Saccharomyces cerevisiae YGR250C – Uncharacterized RNA-binding protein YGR250C

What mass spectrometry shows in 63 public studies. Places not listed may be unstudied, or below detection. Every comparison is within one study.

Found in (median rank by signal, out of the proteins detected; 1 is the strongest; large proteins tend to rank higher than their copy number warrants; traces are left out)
• colonies  #870 of 2500 (1 study)
• meiotic cells  #990 of 2600 (1 study)
• cultured cells  #1400 of 3500 (46 studies, middle half 1100 to 1800)

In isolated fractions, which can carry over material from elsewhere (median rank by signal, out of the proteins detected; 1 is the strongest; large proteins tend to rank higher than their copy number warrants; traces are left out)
• cultured cells, chromatin  #810 of 4300 (2 studies, 570 to 1100)

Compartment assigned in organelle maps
• cytosol  yeast cells

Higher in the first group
• tunicamycin (4 h) vs untreated, in wild-type Saccharomyces cerevisiae cells grown in SCD medium: 2.8× (n=4)
• rpn4 deletion vs wild type, both untreated, in wild-type Saccharomyces cerevisiae cells grown in SCD medium: 1.9× (n=4)
• 42 °C for 30 min vs 25 °C, in Saccharomyces cerevisiae cultures (total lysate): 6.4× (n=3)
• 37 °C for 30 min vs 25 °C, in soluble fraction of Saccharomyces cerevisiae cultures: 18× (n=6)
• 42 °C for 30 min vs 25 °C, in soluble fraction of Saccharomyces cerevisiae cultures: 24× (n=6)
• 37 °C for 30 min then recovery at 25 °C vs 25 °C, in soluble fraction of Saccharomyces cerevisiae cultures: 8.8× (n=3)
• 42 °C for 30 min then recovery at 25 °C vs 25 °C, in soluble fraction of Saccharomyces cerevisiae cultures: 20× (n=3)
• heat stress 37 °C for 30 min vs 25 °C, both with bortezomib, in Saccharomyces cerevisiae cells in culture, treated with bortezomib: 2× (n=3)
• heat stress 42 °C for 30 min vs 25 °C, both with bortezomib, in Saccharomyces cerevisiae cells in culture, treated with bortezomib: 6.4× (n=3)
• 42 °C for 60 min vs 25 °C, wild type, in Saccharomyces cerevisiae cells: 3.7× (n=3)
• 37 °C for 60 min vs 25 °C, wild type, in Saccharomyces cerevisiae cells: 2.9× (n=3)
• 37 °C for 60 min vs 25 °C, Hsf1-depleted Msn2/4-deleted cells, in Saccharomyces cerevisiae cells: 3.3× (n=3)
• 42 °C for 30 min vs 25 °C, control strain, in Saccharomyces cerevisiae anchor-away strain cells: 5.4× (n=3)
• 42 °C for 30 min vs 25 °C, Hsf1-depleted Msn2/4-deleted cells, in Saccharomyces cerevisiae anchor-away strain cells: 2.1× (n=3)
• 2 h glycerol at 37°C vs glucose, wild type, in Saccharomyces cerevisiae BY4741 cells: 2.3× (n=4)
• 2 ug/ml tunicamycin (3 h) vs untreated, in whole-cell homogenate of Saccharomyces cerevisiae (strain SSY122) cells grown in SCD medium: 1.8× (n=3)
• ethanol vs glucose as carbon source, wild type, in Saccharomyces cerevisiae cells: 12× (n=4)
• FAS2 promoter and 5' UTR swap vs wild type, in baker's yeast cells: 3.5× (n=4)
• prior heat shock vs no heat shock, 1 h glucose starvation, in haploid Saccharomyces cerevisiae cells grown in SCD medium: 1.9× (n=4)
• prior heat shock vs no heat shock, 1 h glucose starvation with antimycin A, in haploid Saccharomyces cerevisiae cells grown in SCD medium: 2.9× (n=4)
• prior heat shock vs no heat shock, 20 h glucose starvation with antimycin A, in haploid Saccharomyces cerevisiae cells grown in SCD medium: 2.9× (n=4)
• Sam37 S194E,S199E,T201E phosphomimetic mutant vs wild type, both at 37 °C, in mitochondria isolated from Saccharomyces cerevisiae YPH499 cells: 1.7× (n=4)

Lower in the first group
• nitrogen limitation (C/N 30) vs carbon limitation, in Saccharomyces cerevisiae chemostat cultures at dilution rate 0.2 per hour: 1.6× (n=2)
• nitrogen limitation (C/N 50) vs carbon limitation, in Saccharomyces cerevisiae chemostat cultures at dilution rate 0.2 per hour: 1.6× (n=2)
• nitrogen limitation (C/N 115) vs carbon limitation, in Saccharomyces cerevisiae chemostat cultures at dilution rate 0.2 per hour: 1.9× (n=2)
• Hsf1 depletion with Msn2/Msn4 deletion vs wild type, at 42 °C for 60 min, in Saccharomyces cerevisiae cells: 13× (n=3)
• Hsf1 depletion with Msn2/Msn4 deletion vs control strain, at 42 °C for 30 min, in Saccharomyces cerevisiae anchor-away strain cells: 1.6× (n=3)
• 2 h recovery vs YPE growth, wild type, in Saccharomyces cerevisiae cells: 3.7× (n=3)
• desiccated and rehydrated soluble fraction vs total lysate, in clarified lysate of Saccharomyces cerevisiae BY4742 cells from log-phase culture: 1.5× (n=3)

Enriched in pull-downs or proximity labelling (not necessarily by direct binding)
• HA-PUB1 WT pull-down vs background control pull-down, in anti-HA pull-downs from Saccharomyces cerevisiae cell lysates: 39× (n=5)
• HA-PUB1 mutant N pull-down vs background control pull-down, in anti-HA pull-downs from Saccharomyces cerevisiae cell lysates: 10× (n=5)
• His-Hsc82 pull-down vs untagged strain pull-down, in cobalt-affinity pull-downs from UV-irradiated Saccharomyces cerevisiae W303 cells: 2.6× (n=3)
• Mcm4-GFP pull-down vs untagged control, both with MMS, in GFP-trap pull-downs from Saccharomyces cerevisiae W303 cells: 2.6× (n=3)
• FLAG-tagged Jlp2 pull-down vs HA-tagged Jlp2 control, in anti-FLAG pull-downs from Saccharomyces cerevisiae cells: 6.5× (n=4)

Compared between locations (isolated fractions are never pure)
• Rtn1-isolated ER membranes vs whole cell lysate, in Saccharomyces cerevisiae cells expressing Rtn1 bait grown in SCD complete medium: 2.2× lower (n=3)

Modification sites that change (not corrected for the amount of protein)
• S44 phosphorylation (P53316): starvation vs exponential growth, in Saccharomyces cerevisiae BY4741 cells: 6× higher (n=2)
• S482 phosphorylation (P53316): rapamycin for 1 h vs untreated, in npr1 deletion cells, in Saccharomyces cerevisiae cells grown in synthetic dextrose complete medium: 2.5× higher (n=3)
• S482 phosphorylation (P53316): PKA inhibitor vs untreated, in exponential growth, in Saccharomyces cerevisiae cells grown in SD medium: 3.9× higher (n=3)
• S482 phosphorylation (P53316): 8 days of starvation vs exponential growth, both untreated, in Saccharomyces cerevisiae cells grown in SD medium: 10× higher (n=3)
• S482 phosphorylation (P53316): heat shock vs exponential growth, both untreated, in Saccharomyces cerevisiae cells grown in SD medium: 2.4× higher (n=3)
• S482 phosphorylation (P53316): nitrogen starvation vs exponential growth, wild type, in Saccharomyces cerevisiae wild-type cells grown in synthetic dextrose complete medium: 5× lower (n=6)
• S482 and/or T486 phosphorylation (P53316): starvation vs exponential growth, in Saccharomyces cerevisiae BY4741 cells: 4× higher (n=2)
• S485 phosphorylation (P53316): rapamycin for 1 h vs untreated, in npr1 deletion cells, in Saccharomyces cerevisiae cells grown in synthetic dextrose complete medium: 2.6× higher (n=3)
• S485 phosphorylation (P53316): PKA inhibitor vs untreated, in exponential growth, in Saccharomyces cerevisiae cells grown in SD medium: 5.1× higher (n=3)
• S485 phosphorylation (P53316): 8 days of starvation vs exponential growth, both untreated, in Saccharomyces cerevisiae cells grown in SD medium: 3.5× higher (n=3)
• S485 phosphorylation (P53316): heat shock vs exponential growth, both untreated, in Saccharomyces cerevisiae cells grown in SD medium: 5.5× higher (n=3)
• S485 phosphorylation (P53316): nitrogen starvation vs exponential growth, wild type, in Saccharomyces cerevisiae wild-type cells grown in synthetic dextrose complete medium: 2× lower (n=6)
• S485 phosphorylation (P53316): starvation vs exponential growth, in Saccharomyces cerevisiae BY4741 cells: 3.6× higher (n=2)
• S501 phosphorylation (P53316): starvation vs exponential growth, in Saccharomyces cerevisiae BY4741 cells: 5.7× higher (n=2)
• S503 phosphorylation (P53316): rapamycin for 1 h vs untreated, in npr1 deletion cells, in Saccharomyces cerevisiae cells grown in synthetic dextrose complete medium: 1.9× higher (n=3)
• S588 phosphorylation (P53316): nitrogen starvation vs exponential growth, wild type, in Saccharomyces cerevisiae wild-type cells grown in synthetic dextrose complete medium: 1.6× higher (n=6)
• S651 phosphorylation (P53316): starvation vs exponential growth, in Saccharomyces cerevisiae BY4741 cells: 9.7× higher (n=2)
• S690 phosphorylation (P53316): 8 days of starvation vs exponential growth, both untreated, in Saccharomyces cerevisiae cells grown in SD medium: quantified only in day 8 untreated (n=3)
• T486 phosphorylation (P53316): PKA inhibitor vs untreated, in exponential growth, in Saccharomyces cerevisiae cells grown in SD medium: 4.4× higher (n=3)
• T486 phosphorylation (P53316): 8 days of starvation vs exponential growth, both untreated, in Saccharomyces cerevisiae cells grown in SD medium: 13× higher (n=3)
• T486 phosphorylation (P53316): heat shock vs exponential growth, both untreated, in Saccharomyces cerevisiae cells grown in SD medium: 3.9× higher (n=3)
• T486 phosphorylation (P53316): nitrogen starvation vs exponential growth, wild type, in Saccharomyces cerevisiae wild-type cells grown in synthetic dextrose complete medium: 5.5× lower (n=6)
• Y479 phosphorylation (P53316): rapamycin for 1 h vs untreated, in npr1 deletion cells, in Saccharomyces cerevisiae cells grown in synthetic dextrose complete medium: 3.3× higher (n=3)
• Y479 phosphorylation (P53316): nitrogen starvation vs exponential growth, wild type, in Saccharomyces cerevisiae wild-type cells grown in synthetic dextrose complete medium: 3.3× lower (n=6)